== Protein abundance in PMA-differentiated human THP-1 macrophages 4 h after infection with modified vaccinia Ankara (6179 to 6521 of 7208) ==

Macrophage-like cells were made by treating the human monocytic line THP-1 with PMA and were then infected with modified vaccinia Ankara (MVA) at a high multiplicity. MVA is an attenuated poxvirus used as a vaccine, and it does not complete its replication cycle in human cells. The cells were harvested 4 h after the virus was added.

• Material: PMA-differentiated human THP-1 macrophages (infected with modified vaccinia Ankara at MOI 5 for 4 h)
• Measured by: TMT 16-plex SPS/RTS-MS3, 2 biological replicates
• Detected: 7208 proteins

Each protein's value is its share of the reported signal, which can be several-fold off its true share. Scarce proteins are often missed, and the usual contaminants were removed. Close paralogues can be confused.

6179. CCND1 – G1/S-specific cyclin-D1: 16 ppm
6180. ENTPD6 – Ectonucleoside triphosphate diphosphohydrolase 6: 16 ppm
6181. UBE2E1 – Ubiquitin-conjugating enzyme E2 E1: 16 ppm
6182. RAMAC – RNA guanine-N7 methyltransferase activating subunit: 16 ppm
6183. TMEM59 – Transmembrane protein 59: 16 ppm
6184. USP12 – Ubiquitin carboxyl-terminal hydrolase 12: 16 ppm
6185. PACC1 – Proton-activated chloride channel: 16 ppm
6186. PHKA2 – Phosphorylase b kinase regulatory subunit alpha, liver isoform: 16 ppm
6187. NDUFB8 – NADH dehydrogenase [ubiquinone] 1 beta subcomplex subunit 8, mitochondrial: 16 ppm
6188. TST – Thiosulfate sulfurtransferase: 16 ppm
6189. RNF114 – E3 ubiquitin-protein ligase RNF114: 16 ppm
6190. BORCS8 – BLOC-1-related complex subunit 8: 16 ppm
6191. SLC38A2 – Sodium-coupled neutral amino acid symporter 2: 16 ppm
6192. USP42 – Ubiquitin carboxyl-terminal hydrolase 42: 16 ppm
6193. NMNAT1 – Nicotinamide/nicotinic acid mononucleotide adenylyltransferase 1: 16 ppm
6194. PRAM1 – PML-RARA-regulated adapter molecule 1: 16 ppm
6195. CTNNAL1 – Alpha-catulin: 16 ppm
6196. RPGR – X-linked retinitis pigmentosa GTPase regulator: 16 ppm
6197. DCAF11 – DDB1- and CUL4-associated factor 11: 16 ppm
6198. ZRSR2 – U2 small nuclear ribonucleoprotein auxiliary factor 35 kDa subunit-related protein 2: 16 ppm
6199. S100A16 – Protein S100-A16: 16 ppm
6200. BRI3BP – BRI3-binding protein: 16 ppm
6201. INTS5 – Integrator complex subunit 5: 16 ppm
6202. TGFB3 – Transforming growth factor beta-3 proprotein: 16 ppm
6203. ZHX2 – Zinc fingers and homeoboxes protein 2: 16 ppm
6204. SLC12A9 – Solute carrier family 12 member 9: 16 ppm
6205. TMLHE – Trimethyllysine dioxygenase, mitochondrial: 16 ppm
6206. RBMS1 – RNA-binding motif, single-stranded-interacting protein 1: 16 ppm
6207. ACE – Angiotensin-converting enzyme: 16 ppm
6208. B3GALNT2 – UDP-GalNAc:beta-1,3-N-acetylgalactosaminyltransferase 2: 16 ppm
6209. DERPC – Decreased expression in renal and prostate cancer protein: 16 ppm
6210. CHEK1 – Serine/threonine-protein kinase Chk1: 16 ppm
6211. ACD – Adrenocortical dysplasia protein homolog: 16 ppm
6212. TUBA1C – Tubulin alpha-1C chain: 16 ppm
6213. PHLDA2 – Pleckstrin homology-like domain family A member 2: 16 ppm
6214. NPM3 – Nucleoplasmin-3: 16 ppm
6215. RUSC2 – AP-4 complex accessory subunit RUSC2: 16 ppm
6216. NEDD1 – Protein NEDD1: 16 ppm
6217. CTU1 – Cytoplasmic tRNA 2-thiolation protein 1: 16 ppm
6218. UBE2F – NEDD8-conjugating enzyme UBE2F: 16 ppm
6219. KLHL28 – Kelch-like protein 28: 16 ppm
6220. SRSF8 – Serine/arginine-rich splicing factor 8: 16 ppm
6221. SERPING1 – Plasma protease C1 inhibitor: 16 ppm
6222. ZBTB33 – Transcriptional regulator Kaiso: 16 ppm
6223. RUSC1 – AP-4 complex accessory subunit RUSC1: 16 ppm
6224. CNOT8 – CCR4-NOT transcription complex subunit 8: 16 ppm
6225. RUNX3 – Runt-related transcription factor 3: 16 ppm
6226. OPG135 – Virion membrane protein OPG135 from Vaccinia virus: 16 ppm
6227. ZNF654 – Zinc finger protein 654: 16 ppm
6228. FER – Tyrosine-protein kinase Fer: 16 ppm
6229. PDCD4 – Programmed cell death protein 4: 16 ppm
6230. ATP12A – Potassium-transporting ATPase alpha chain 2: 16 ppm
6231. ACOT1 – Acyl-coenzyme A thioesterase 1: 16 ppm
6232. LIN9 – Protein lin-9 homolog: 16 ppm
6233. ARL6 – ADP-ribosylation factor-like protein 6: 16 ppm
6234. RPS6KA5 – Ribosomal protein S6 kinase alpha-5: 16 ppm
6235. LAPTM5 – Lysosomal-associated transmembrane protein 5: 16 ppm
6236. FAM185A – Protein FAM185A: 16 ppm
6237. TNKS – Poly [ADP-ribose] polymerase tankyrase-1: 16 ppm
6238. TP53I3 – Quinone oxidoreductase PIG3: 16 ppm
6239. FDX2 – Ferredoxin-2, mitochondrial: 16 ppm
6240. LDHD – Probable D-lactate dehydrogenase, mitochondrial: 16 ppm
6241. CD46 – Membrane cofactor protein: 16 ppm
6242. PALS1 – Protein PALS1: 16 ppm
6243. SC5D – Lathosterol oxidase: 16 ppm
6244. IQCB1 – IQ calmodulin-binding motif-containing protein 1: 15 ppm
6245. IPCEF1 – Interactor protein for cytohesin exchange factors 1: 15 ppm
6246. RETSAT – All-trans-retinol 13,14-reductase: 15 ppm
6247. SNRPF – Small nuclear ribonucleoprotein F: 15 ppm
6248. DDHD1 – Phospholipase DDHD1: 15 ppm
6249. DMAC2 – Distal membrane-arm assembly complex protein 2: 15 ppm
6250. CDKAL1 – Threonylcarbamoyladenosine tRNA methylthiotransferase: 15 ppm
6251. ACTR3B – Actin-related protein 3B: 15 ppm
6252. STEEP1 – STING ER exit protein: 15 ppm
6253. PSEN2 – Presenilin-2: 15 ppm
6254. SPINT1 – Kunitz-type protease inhibitor 1: 15 ppm
6255. CYP1B1 – Cytochrome P450 1B1: 15 ppm
6256. EMC10 – ER membrane protein complex subunit 10: 15 ppm
6257. PKIB – cAMP-dependent protein kinase inhibitor beta: 15 ppm
6258. FBLN1 – Fibulin-1: 15 ppm
6259. GPS2 – G protein pathway suppressor 2: 15 ppm
6260. B4GALT3 – Beta-1,4-galactosyltransferase 3: 15 ppm
6261. TAF1 – Transcription initiation factor TFIID subunit 1: 15 ppm
6262. WASF3 – Actin-binding protein WASF3: 15 ppm
6263. STK32C – Serine/threonine-protein kinase 32C: 15 ppm
6264. PEF1 – Peflin: 15 ppm
6265. BLOC1S2 – Biogenesis of lysosome-related organelles complex 1 subunit 2: 15 ppm
6266. CCDC61 – Centrosomal protein CCDC61: 15 ppm
6267. SLC29A3 – Equilibrative nucleoside transporter 3: 15 ppm
6268. ZER1 – Protein zer-1 homolog: 15 ppm
6269. RPS6KA4 – Ribosomal protein S6 kinase alpha-4: 15 ppm
6270. MT-ATP8 – ATP synthase F(0) complex subunit 8: 15 ppm
6271. RAB9A – Ras-related protein Rab-9A: 15 ppm
6272. FAM120C – Constitutive coactivator of PPAR-gamma-like protein 2: 15 ppm
6273. MVA072 – IBT-dependent protein from Vaccinia virus: 15 ppm
6274. MEF2C – Myocyte-specific enhancer factor 2C: 15 ppm
6275. KIF4A – Chromosome-associated kinesin KIF4A: 15 ppm
6276. SPHK1 – Sphingosine kinase 1: 15 ppm
6277. DHX58 – ATP-dependent RNA helicase DHX58: 15 ppm
6278. DPY19L3 – Protein C-mannosyl-transferase DPY19L3: 15 ppm
6279. AGPAT1 – 1-acyl-sn-glycerol-3-phosphate acyltransferase alpha: 15 ppm
6280. GRAMD1A – Protein Aster-A: 15 ppm
6281. MIEN1 – Migration and invasion enhancer 1: 15 ppm
6282. MTHFS – 5-formyltetrahydrofolate cyclo-ligase: 15 ppm
6283. CYTH3 – Cytohesin-3: 15 ppm
6284. ACYP1 – Acylphosphatase-1: 15 ppm
6285. SETD5 – Histone-lysine N-methyltransferase SETD5: 15 ppm
6286. STARD13 – StAR-related lipid transfer protein 13: 15 ppm
6287. LPIN1 – Phosphatidate phosphatase LPIN1: 15 ppm
6288. NAGLU – Alpha-N-acetylglucosaminidase: 15 ppm
6289. HPSE – Heparanase: 15 ppm
6290. UNC93B1 – Protein unc-93 homolog B1: 15 ppm
6291. AP3M2 – AP-3 complex subunit mu-2: 15 ppm
6292. BTBD10 – BTB/POZ domain-containing protein 10: 15 ppm
6293. ZHX3 – Zinc fingers and homeoboxes protein 3: 15 ppm
6294. FOXO3 – Forkhead box protein O3: 15 ppm
6295. GZF1 – GDNF-inducible zinc finger protein 1: 15 ppm
6296. ASXL2 – Putative Polycomb group protein ASXL2: 15 ppm
6297. QPCTL – Glutaminyl-peptide cyclotransferase-like protein: 15 ppm
6298. STAT2 – Signal transducer and activator of transcription 2: 15 ppm
6299. CHST11 – Carbohydrate sulfotransferase 11: 15 ppm
6300. SLC25A32 – Solute carrier family 25 member 32: 15 ppm
6301. TBC1D25 – TBC1 domain family member 25: 15 ppm
6302. CDK4 – Cyclin-dependent kinase 4: 15 ppm
6303. SLC4A3 – Anion exchange protein 3: 15 ppm
6304. TFDP1 – Transcription factor Dp-1: 15 ppm
6305. ADAP1 – Arf-GAP with dual PH domain-containing protein 1: 15 ppm
6306. IDNK – Probable gluconokinase: 14 ppm
6307. MYL9 – Myosin regulatory light polypeptide 9: 14 ppm
6308. FOXK2 – Forkhead box protein K2: 14 ppm
6309. PGS1 – CDP-diacylglycerol--glycerol-3-phosphate 3-phosphatidyltransferase, mitochondrial: 14 ppm
6310. RBIS – Ribosomal biogenesis factor: 14 ppm
6311. AGRN – Agrin: 14 ppm
6312. RRAS2 – Ras-related protein R-Ras2: 14 ppm
6313. CD74 – HLA class II histocompatibility antigen gamma chain: 14 ppm
6314. KIF16B – Kinesin-like protein KIF16B: 14 ppm
6315. INPP5F – Phosphatidylinositide phosphatase SAC2: 14 ppm
6316. GEM – GTP-binding protein GEM: 14 ppm
6317. TEC – Tyrosine-protein kinase Tec: 14 ppm
6318. PLD1 – Phospholipase D1: 14 ppm
6319. DGKE – Diacylglycerol kinase epsilon: 14 ppm
6320. ATPAF2 – ATP synthase mitochondrial F1 complex assembly factor 2: 14 ppm
6321. OPG094 – Entry-fusion complex protein OPG094 from Vaccinia virus: 14 ppm
6322. PTP4A2 – Protein tyrosine phosphatase type IVA 2: 14 ppm
6323. FUOM – Fucose mutarotase: 14 ppm
6324. MED21 – Mediator of RNA polymerase II transcription subunit 21: 14 ppm
6325. UNC13C – Protein unc-13 homolog C: 14 ppm
6326. FGFRL1 – Fibroblast growth factor receptor-like 1: 14 ppm
6327. SLC4A2 – Anion exchange protein 2: 14 ppm
6328. NAA38 – N-alpha-acetyltransferase 38, NatC auxiliary subunit: 14 ppm
6329. TENT5A – Terminal nucleotidyltransferase 5A: 14 ppm
6330. EME1 – Structure-specific endonuclease subunit EME1: 14 ppm
6331. CD99 – CD99 antigen: 14 ppm
6332. STX11 – Syntaxin-11: 14 ppm
6333. CXXC5 – CXXC-type zinc finger protein 5: 14 ppm
6334. OGFOD3 – 2-oxoglutarate and iron-dependent oxygenase domain-containing protein 3: 14 ppm
6335. ZNF684 – Zinc finger protein 684: 14 ppm
6336. C2orf69 – Mitochondrial protein C2orf69: 14 ppm
6337. RFT1 – Man(5)GlcNAc(2)-PP-dolichol translocation protein RFT1: 14 ppm
6338. PEX5L – PEX5-related protein: 14 ppm
6339. KCTD21 – BTB/POZ domain-containing protein KCTD21: 14 ppm
6340. WDR24 – GATOR2 complex protein WDR24: 14 ppm
6341. PCGF1 – Polycomb group RING finger protein 1: 14 ppm
6342. PRR14 – Proline-rich protein 14: 14 ppm
6343. BIN3 – Bridging integrator 3: 14 ppm
6344. SLC27A2 – Long-chain fatty acid transport protein 2: 14 ppm
6345. MAFK – Transcription factor MafK: 14 ppm
6346. ZFAND2B – AN1-type zinc finger protein 2B: 14 ppm
6347. CPTP – Ceramide-1-phosphate transfer protein: 14 ppm
6348. ARHGAP22 – Rho GTPase-activating protein 22: 14 ppm
6349. L3MBTL2 – Lethal(3)malignant brain tumor-like protein 2: 14 ppm
6350. NPRL3 – GATOR1 complex protein NPRL3: 14 ppm
6351. RNF13 – E3 ubiquitin-protein ligase RNF13: 14 ppm
6352. RNF8 – E3 ubiquitin-protein ligase RNF8: 14 ppm
6353. ENAH – Protein enabled homolog: 14 ppm
6354. RUNDC1 – RUN domain-containing protein 1: 14 ppm
6355. NABP2 – SOSS complex subunit B1: 14 ppm
6356. ITSN1 – Intersectin-1: 14 ppm
6357. ASPHD1 – Aspartate beta-hydroxylase domain-containing protein 1: 14 ppm
6358. CEP57 – Centrosomal protein of 57 kDa: 14 ppm
6359. STK40 – Serine/threonine-protein kinase 40: 14 ppm
6360. NXT1 – NTF2-related export protein 1: 14 ppm
6361. BTBD1 – BTB/POZ domain-containing protein 1: 14 ppm
6362. PARG – Poly(ADP-ribose) glycohydrolase: 14 ppm
6363. CHRAC1 – Chromatin accessibility complex protein 1: 14 ppm
6364. MILR1 – Allergin-1: 14 ppm
6365. NHSL1 – NHS-like protein 1: 14 ppm
6366. PAAF1 – Proteasomal ATPase-associated factor 1: 14 ppm
6367. KSR1 – Kinase suppressor of Ras 1: 14 ppm
6368. ELP4 – Elongator complex protein 4: 14 ppm
6369. ARID4A – AT-rich interactive domain-containing protein 4A: 14 ppm
6370. BLOC1S4 – Biogenesis of lysosome-related organelles complex 1 subunit 4: 14 ppm
6371. CENPI – Centromere protein I: 14 ppm
6372. TBC1D10A – TBC1 domain family member 10A: 14 ppm
6373. BORCS6 – BLOC-1-related complex subunit 6: 14 ppm
6374. GAB2 – GRB2-associated-binding protein 2: 14 ppm
6375. LDAH – Lipid droplet-associated hydrolase: 14 ppm
6376. WLS – Protein wntless homolog: 14 ppm
6377. FURIN – Furin: 14 ppm
6378. AKIP1 – A-kinase-interacting protein 1: 14 ppm
6379. TPBG – Trophoblast glycoprotein: 14 ppm
6380. UBTD1 – Ubiquitin domain-containing protein 1: 14 ppm
6381. GPSM2 – G-protein-signaling modulator 2: 14 ppm
6382. SRXN1 – Sulfiredoxin-1: 14 ppm
6383. ATG4C – Cysteine protease ATG4C: 14 ppm
6384. ANAPC11 – Anaphase-promoting complex subunit 11: 14 ppm
6385. RCBTB1 – RCC1 and BTB domain-containing protein 1: 14 ppm
6386. NUDT4 – Diphosphoinositol polyphosphate phosphohydrolase 2: 14 ppm
6387. SLC39A11 – Zinc transporter ZIP11: 14 ppm
6388. SENP2 – Sentrin-specific protease 2: 14 ppm
6389. MED7 – Mediator of RNA polymerase II transcription subunit 7: 14 ppm
6390. TPST1 – Protein-tyrosine sulfotransferase 1: 14 ppm
6391. TYW3 – tRNA wybutosine-synthesizing protein 3 homolog: 14 ppm
6392. DTNBP1 – Dysbindin: 14 ppm
6393. CINP – Cyclin-dependent kinase 2-interacting protein: 14 ppm
6394. RECQL5 – ATP-dependent DNA helicase Q5: 14 ppm
6395. STRADA – STE20-related kinase adapter protein alpha: 14 ppm
6396. PFN2 – Profilin-2: 13 ppm
6397. NR2C2AP – Nuclear receptor 2C2-associated protein: 13 ppm
6398. SLC25A40 – Mitochondrial glutathione transporter SLC25A40: 13 ppm
6399. SIRT5 – NAD-dependent protein deacylase sirtuin-5, mitochondrial: 13 ppm
6400. SEPTIN10 – Septin-10: 13 ppm
6401. TMEM109 – Voltage-gated monoatomic cation channel TMEM109: 13 ppm
6402. RFX7 – DNA-binding protein RFX7: 13 ppm
6403. CCNT2 – Cyclin-T2: 13 ppm
6404. COMMD3 – COMM domain-containing protein 3: 13 ppm
6405. CMTM3 – CKLF-like MARVEL transmembrane domain-containing protein 3: 13 ppm
6406. PHF11 – PHD finger protein 11: 13 ppm
6407. CHST15 – Carbohydrate sulfotransferase 15: 13 ppm
6408. PDE4A – 3',5'-cyclic-AMP phosphodiesterase 4A: 13 ppm
6409. DAD1 – Dolichyl-diphosphooligosaccharide--protein glycosyltransferase subunit DAD1: 13 ppm
6410. GALC – Galactocerebrosidase: 13 ppm
6411. TASP1 – Threonine aspartase 1: 13 ppm
6412. SNRPG – Small nuclear ribonucleoprotein G: 13 ppm
6413. GTF3C6 – General transcription factor 3C polypeptide 6: 13 ppm
6414. RAB33A – Ras-related protein Rab-33A: 13 ppm
6415. LPCAT4 – Lysophospholipid acyltransferase LPCAT4: 13 ppm
6416. KICS2 – KICSTOR subunit 2: 13 ppm
6417. CUTC – Copper homeostasis protein cutC homolog: 13 ppm
6418. MRPL53 – Large ribosomal subunit protein mL53: 13 ppm
6419. TAF13 – Transcription initiation factor TFIID subunit 13: 13 ppm
6420. TNIP2 – TNFAIP3-interacting protein 2: 13 ppm
6421. SPI1 – Transcription factor PU.1: 13 ppm
6422. TBC1D22B – TBC1 domain family member 22B: 13 ppm
6423. HEG1 – Protein HEG homolog 1: 13 ppm
6424. CHAC2 – Glutathione-specific gamma-glutamylcyclotransferase 2: 13 ppm
6425. KIFAP3 – Kinesin-associated protein 3: 13 ppm
6426. PIGQ – Phosphatidylinositol N-acetylglucosaminyltransferase subunit Q: 13 ppm
6427. IGFLR1 – IGF-like family receptor 1: 13 ppm
6428. DENND6A – Protein DENND6A: 13 ppm
6429. TEPSIN – AP-4 complex accessory subunit Tepsin: 13 ppm
6430. TADA2B – Transcriptional adapter 2-beta: 13 ppm
6431. TRIM44 – Tripartite motif-containing protein 44: 13 ppm
6432. PLXNC1 – Plexin-C1: 13 ppm
6433. PRSS23 – Serine protease 23: 13 ppm
6434. ECE1 – Endothelin-converting enzyme 1: 13 ppm
6435. ISOC2 – Isochorismatase domain-containing protein 2: 13 ppm
6436. CCNL1 – Cyclin-L1: 13 ppm
6437. PAGR1 – PAXIP1-associated glutamate-rich protein 1: 13 ppm
6438. TMEM260 – Protein O-mannosyl-transferase TMEM260: 13 ppm
6439. COL23A1 – Collagen alpha-1(XXIII) chain: 13 ppm
6440. CLASRP – CLK4-associating serine/arginine rich protein: 13 ppm
6441. CD180 – CD180 antigen: 13 ppm
6442. ENTPD5 – Nucleoside diphosphate phosphatase ENTPD5: 13 ppm
6443. NXN – Nucleoredoxin: 13 ppm
6444. PLD4 – 5'-3' exonuclease PLD4: 13 ppm
6445. AP4M1 – AP-4 complex subunit mu-1: 13 ppm
6446. MBIP – MAP3K12-binding inhibitory protein 1: 13 ppm
6447. CCDC59 – Thyroid transcription factor 1-associated protein 26: 13 ppm
6448. DNAJC15 – DnaJ homolog subfamily C member 15: 13 ppm
6449. YJU2 – Splicing factor YJU2: 13 ppm
6450. PHKA1 – Phosphorylase b kinase regulatory subunit alpha, skeletal muscle isoform: 13 ppm
6451. ROGDI – Protein rogdi homolog: 13 ppm
6452. SUMO1 – Small ubiquitin-related modifier 1: 13 ppm
6453. EXTL3 – Exostosin-like 3: 13 ppm
6454. GAREM1 – GRB2-associated and regulator of MAPK protein 1: 13 ppm
6455. FBP2 – Fructose-1,6-bisphosphatase isozyme 2: 13 ppm
6456. COMMD6 – COMM domain-containing protein 6: 13 ppm
6457. TLK1 – Serine/threonine-protein kinase tousled-like 1: 13 ppm
6458. KLHL36 – Kelch-like protein 36: 13 ppm
6459. S100A2 – Protein S100-A2: 13 ppm
6460. CFI – Complement factor I: 13 ppm
6461. GABARAPL1 – Gamma-aminobutyric acid receptor-associated protein-like 1: 13 ppm
6462. OSBPL5 – Oxysterol-binding protein-related protein 5: 13 ppm
6463. C8orf76 – Uncharacterized protein C8orf76: 13 ppm
6464. TSPYL1 – Testis-specific Y-encoded-like protein 1: 13 ppm
6465. GNG7 – Guanine nucleotide-binding protein G(I)/G(S)/G(O) subunit gamma-7: 13 ppm
6466. CIAO2A – Cytosolic iron-sulfur assembly component 2A: 13 ppm
6467. UBN2 – Ubinuclein-2: 13 ppm
6468. SPATS2 – Spermatogenesis-associated serine-rich protein 2: 13 ppm
6469. YOD1 – Ubiquitin thioesterase OTU1: 13 ppm
6470. POP7 – Ribonuclease P protein subunit p20: 13 ppm
6471. TRAPPC2 – Trafficking protein particle complex subunit 2: 13 ppm
6472. TRAM1 – Translocating chain-associated membrane protein 1: 13 ppm
6473. FILIP1L – Filamin A-interacting protein 1-like: 13 ppm
6474. TOMM7 – Mitochondrial import receptor subunit TOM7 homolog: 13 ppm
6475. SNAPC1 – snRNA-activating protein complex subunit 1: 13 ppm
6476. LMO4 – LIM domain transcription factor LMO4: 13 ppm
6477. ATRN – Attractin: 13 ppm
6478. STK11 – Serine/threonine-protein kinase STK11: 13 ppm
6479. VNN2 – Pantetheine hydrolase VNN2: 13 ppm
6480. LRRC25 – Leucine-rich repeat-containing protein 25: 13 ppm
6481. CTC1 – CST complex subunit CTC1: 12 ppm
6482. CLK2 – Dual specificity protein kinase CLK2: 12 ppm
6483. WWP1 – NEDD4-like E3 ubiquitin-protein ligase WWP1: 12 ppm
6484. PTGR2 – Prostaglandin reductase 2: 12 ppm
6485. TIMP1 – Metalloproteinase inhibitor 1: 12 ppm
6486. NSMCE4A – Non-structural maintenance of chromosomes element 4 homolog A: 12 ppm
6487. C1orf43 – Protein C1orf43: 12 ppm
6488. ALG9 – Alpha-1,2-mannosyltransferase ALG9: 12 ppm
6489. RPS6KB2 – Ribosomal protein S6 kinase beta-2: 12 ppm
6490. LAMB1 – Laminin subunit beta-1: 12 ppm
6491. MCRS1 – Microspherule protein 1: 12 ppm
6492. PLA2G4C – Cytosolic phospholipase A2 gamma: 12 ppm
6493. BST2 – Bone marrow stromal antigen 2: 12 ppm
6494. TGOLN2 – Trans-Golgi network integral membrane protein 2: 12 ppm
6495. REXO1 – RNA exonuclease 1 homolog: 12 ppm
6496. DPF3 – Zinc finger protein DPF3: 12 ppm
6497. DENND1B – DENN domain-containing protein 1B: 12 ppm
6498. NPR1 – Atrial natriuretic peptide receptor 1: 12 ppm
6499. FBRS – Probable fibrosin-1: 12 ppm
6500. RBM42 – RNA-binding protein 42: 12 ppm
6501. DLG5 – Disks large homolog 5: 12 ppm
6502. MIB2 – E3 ubiquitin-protein ligase MIB2: 12 ppm
6503. CNPY4 – Protein canopy homolog 4: 12 ppm
6504. UTY – Histone demethylase UTY: 12 ppm
6505. TBKBP1 – TANK-binding kinase 1-binding protein 1: 12 ppm
6506. DDA1 – DET1- and DDB1-associated protein 1: 12 ppm
6507. EVI2A – Protein EVI2A: 12 ppm
6508. ATP6V0D2 – V-type proton ATPase subunit d 2: 12 ppm
6509. PPM1L – Protein phosphatase 1L: 12 ppm
6510. SHROOM1 – Protein Shroom1: 12 ppm
6511. STRIP2 – Striatin-interacting protein 2: 12 ppm
6512. TRIM11 – E3 ubiquitin-protein ligase TRIM11: 12 ppm
6513. GRAMD2B – GRAM domain-containing protein 2B: 12 ppm
6514. MAFB – Transcription factor MafB: 12 ppm
6515. FAM20C – Extracellular serine/threonine protein kinase FAM20C: 12 ppm
6516. CCNC – Cyclin-C: 12 ppm
6517. ARHGEF10 – Rho guanine nucleotide exchange factor 10: 12 ppm
6518. TRAFD1 – TRAF-type zinc finger domain-containing protein 1: 12 ppm
6519. BMI1 – Polycomb complex protein BMI-1: 12 ppm
6520. RILPL2 – RILP-like protein 2: 12 ppm
6521. TNRC18 – Trinucleotide repeat-containing gene 18 protein: 12 ppm